## SCAP-deficient versus wild-type mouse splenic B cells after 24 hours of anti-CD40 stimulation

Splenic B cells from mice with B-cell-specific deletion of SCAP (via CD19-Cre) were compared with cells from CD19-Cre control mice after 24 hours of stimulation with an anti-CD40 antibody, which mimics T-cell help. SCAP is required to move the SREBP transcription factors to the Golgi, where they are cleaved and activated to drive cholesterol and fatty acid synthesis. Without SCAP, activated B cells cannot switch on this lipid-synthesis programme.

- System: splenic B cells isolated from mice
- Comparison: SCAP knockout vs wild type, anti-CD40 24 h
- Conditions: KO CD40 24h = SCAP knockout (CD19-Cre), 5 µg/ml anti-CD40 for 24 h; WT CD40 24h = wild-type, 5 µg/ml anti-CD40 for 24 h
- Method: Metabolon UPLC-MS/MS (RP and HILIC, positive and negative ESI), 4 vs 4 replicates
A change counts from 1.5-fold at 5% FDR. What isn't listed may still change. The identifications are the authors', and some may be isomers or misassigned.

Of 368 compounds tested, 17 were higher and 25 lower in “KO CD40 24h” than in “WT CD40 24h”.

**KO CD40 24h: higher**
- DG 18:1_20:4 (tentative) — 18×, 4/4 agree, q=0.004
- LacCer 18:1;O2/16:0 — 5.7×, 4/4 agree, q=0.0003
- DG 18:0/20:4 (tentative) — 3.6×, 4/4 agree, q=0.02
- Sphinganine — 3.5×, 4/4 agree, q=0.0003
- 5-(Galactosylhydroxy)lysine — 2.2×, 4/4 agree, q=0.001
- Cer 18:0;O2/16:0 — 2.2×, 4/4 agree, q=0.0006
- PE 16:0/16:0 (tentative) — 1.9×, 4/4 agree, q=0.002
- Cer 18:1;O2/16:0 — 1.9×, 4/4 agree, q=0.0006
- PI 16:0/20:4 (tentative) — 1.8×, 4/4 agree, q=0.02
- HexCer 18:1;O2/16:0 — 1.8×, 4/4 agree, q=0.0006
- Glycerophosphoinositol (tentative) — 1.8×, 4/4 agree, q=0.005
- Glyceric acid — 1.7×, 4/4 agree, q=0.05
- HexCer 42:3;O2 (tentative) — 1.7×, 4/4 agree, q=0.004
- PE 16:0_18:0 (tentative) — 1.6×, 4/4 agree, q=0.004
- UDP-glucuronic acid — 1.6×, 4/4 agree, q=0.003
- N-Glycolylneuraminic acid — 1.6×, 4/4 agree, q=0.002
- SM 18:0;O2/16:0 (tentative) — 1.5×, 4/4 agree, q=0.001

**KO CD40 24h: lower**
- Ascorbic acid — 3.6×, 4/4 agree, q=0.001
- CAR 18:0 — 3.2×, 4/4 agree, q=0.003
- Arabitol or Xylitol — 3×, 4/4 agree, q=0.02
- Glucuronic acid — 2.7×, 4/4 agree, q=0.0002
- Ribitol — 2.4×, 4/4 agree, q=0.04
- Putrescine — 2.2×, 4/4 agree, q=0.0006
- N-Acetyltaurine — 2.2×, 4/4 agree, q=0.0006
- Guanidoacetic acid — 2.1×, 4/4 agree, q=0.02
- Threonic acid — 2.1×, 4/4 agree, q=0.001
- SM 41:2;O2 (tentative) — 2×, 4/4 agree, q=0.002
- Hypotaurine — 2×, 4/4 agree, q=0.0002
- Gulonic acid (tentative) — 2×, 4/4 agree, q=0.04
- Taurine — 1.9×, 4/4 agree, q=0.0009
- PC 18:1_18:1 — 1.8×, 4/4 agree, q=0.02
- beta-Alanine — 1.8×, 4/4 agree, q=0.0006
- 2'-Deoxyinosine — 1.7×, 4/4 agree, q=0.02
- Deoxyguanosine — 1.6×, 4/4 agree, q=0.005
- Thymidine — 1.6×, 4/4 agree, q=0.008
- Spermidine — 1.6×, 4/4 agree, q=0.01
- dCMP — 1.6×, 4/4 agree, q=0.005
- SM 18:1;O2/24:0 — 1.6×, 4/4 agree, q=0.04
- 2-O-Methylascorbic acid — 1.6×, 4/4 agree, q=0.007
- Ribonic acid — 1.5×, 4/4 agree, q=0.04
- PS 16:0_18:1 — 1.5×, 4/4 agree, q=0.006
- SM 34:2;O2 (tentative) — 1.5×, 4/4 agree, q=0.003

Sphingolipid intermediates rise in the knockout: sphinganine, ceramides and a hexosylceramide with 16:0 chains, and especially lactosylceramide 16:0. Two arachidonoyl-containing diacylglycerols also rise strongly. On the lower side are ascorbic acid and its breakdown products, taurine and hypotaurine, the polyamines putrescine and spermidine, and several deoxynucleosides.